# GRF11, Growth-regulating factor 11 in Oryza sativa

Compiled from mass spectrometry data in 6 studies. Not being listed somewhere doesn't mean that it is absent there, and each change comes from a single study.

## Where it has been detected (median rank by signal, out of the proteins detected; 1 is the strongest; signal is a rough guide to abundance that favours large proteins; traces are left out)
  leaf (Oryza sativa with Magnaporthe oryzae) — no. 1500 of 2300 (1 study)
  leaf — no. 3500 of 7500 (5 studies, 1400 to 4600)
  shoot (Oryza sativa with Rhizoctonia solani) — no. 2700 of 4300 (1 study)
  shoot — no. 2800 of 4300 (1 study)
  seed — no. 3400 of 6000 (1 study)